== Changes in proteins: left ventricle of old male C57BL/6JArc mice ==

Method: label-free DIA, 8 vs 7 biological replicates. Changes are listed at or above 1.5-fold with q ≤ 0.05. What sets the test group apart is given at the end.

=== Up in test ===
gene name	protein	factor	same direction in	q
Myh7	Myosin-7	3.4×	8/8	0.004
Myl6b	Myosin light chain 6B	2.7×	7/7	0.04
Upp1	Uridine phosphorylase 1	2.5×	8/8	4e-05
Ankrd1	Ankyrin repeat domain-containing protein 1	2×	8/8	0.003
Serf2	Small EDRK-rich factor 2	2×	8/8	0.04
Rangrf	Ran guanine nucleotide release factor	2×	7/7	0.01
Ckap4	Cytoskeleton-associated protein 4	1.9×	8/8	7e-05
Ddo	D-aspartate oxidase	1.9×	8/8	0.01
Ndrg4	Protein NDRG4	1.8×	8/8	0.04
Slmap	Sarcolemmal membrane-associated protein	1.7×	8/8	0.0008
Gnb3	Guanine nucleotide-binding protein G(I)/G(S)/G(T) subunit beta-3	1.7×	8/8	0.03
Tecpr1	Tectonin beta-propeller repeat-containing protein 1	1.7×	8/8	0.01
Mcu	Calcium uniporter protein, mitochondrial	1.6×	8/8	0.01
Pfkp	ATP-dependent 6-phosphofructokinase, platelet type	1.6×	8/8	0.003
Lyrm2	LYR motif-containing protein 2	1.5×	8/8	0.05
Plbd1	Phospholipase B-like 1	1.5×	8/8	0.03
Cxadr	Coxsackievirus and adenovirus receptor homolog	1.5×	8/8	0.02

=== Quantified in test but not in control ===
symbol	protein name	replicates detected
Nppa	Natriuretic peptides A	7/8

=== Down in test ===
gene name	name	factor	same direction in	q
Hmgcs2	Hydroxymethylglutaryl-CoA synthase, mitochondrial	3.1×	8/8	0.04
Aldh1b1	Aldehyde dehydrogenase X, mitochondrial	2×	8/8	0.002
Dsc2	Desmocollin-2	1.9×	8/8	0.0008
Pfkfb1	6-phosphofructo-2-kinase/fructose-2,6-bisphosphatase 1	1.9×	8/8	0.0008
Gsta2	Glutathione S-transferase A2	1.9×	8/8	0.002
Phka1	Phosphorylase b kinase regulatory subunit alpha, skeletal muscle isoform	1.8×	8/8	0.002
Dsg2	Desmoglein-2	1.8×	8/8	0.001
Dhrs7c	Dehydrogenase/reductase SDR family member 7C	1.8×	8/8	0.0001
Ablim2	Actin-binding LIM protein 2	1.8×	8/8	0.003
Mblac2	Acyl-coenzyme A thioesterase MBLAC2	1.7×	8/8	0.02
Fhl2	Four and a half LIM domains protein 2	1.7×	8/8	0.03
Lipe	Hormone-sensitive lipase	1.6×	8/8	0.01
Alpl	Alkaline phosphatase, tissue-nonspecific isozyme	1.6×	8/8	0.006
Grb14	Growth factor receptor-bound protein 14	1.6×	8/8	0.04
Acsm5	Acyl-coenzyme A synthetase ACSM5, mitochondrial	1.6×	8/8	0.003
Phkb	Phosphorylase b kinase regulatory subunit beta	1.6×	8/8	0.01
Prps2	Ribose-phosphate pyrophosphokinase 2	1.6×	8/8	0.02
Ehhadh	Peroxisomal bifunctional enzyme	1.5×	8/8	0.01
Nqo1	NAD(P)H dehydrogenase [quinone] 1	1.5×	8/8	0.003
Isoc2a	Isochorismatase domain-containing protein 2A	1.5×	8/8	0.04
Pkig	cAMP-dependent protein kinase inhibitor gamma	1.5×	7/8	0.05
Fitm2	Acyl-coenzyme A diphosphatase FITM2	1.5×	8/8	0.01
Aldh1l2	Mitochondrial 10-formyltetrahydrofolate dehydrogenase	1.5×	8/8	0.04
Hibadh	3-hydroxyisobutyrate dehydrogenase, mitochondrial	1.5×	8/8	0.002

The comparison: polypharmacy vs control, old males. Aged male C57BL/6JArc mice received five drugs at oral therapeutic doses for about ten weeks, starting at about 23 months, and were compared with untreated males of the same age. The regimen joins oxybutynin, oxycodone and citalopram, which have anticholinergic or sedative effects, with the cholesterol-lowering simvastatin and the beta-1 adrenergic blocker metoprolol. Whole left ventricular tissue was analysed by label-free mass spectrometry.

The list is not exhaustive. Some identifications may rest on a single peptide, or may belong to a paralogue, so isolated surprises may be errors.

Several genes of the cardiac stress programme rise together: atrial natriuretic peptide (Nppa) was detected only in treated hearts, and beta-myosin heavy chain (Myh7) and Ankrd1 are higher. Phosphorylase kinase subunits, the desmosomal cadherins and the ketogenic enzyme Hmgcs2 are lower.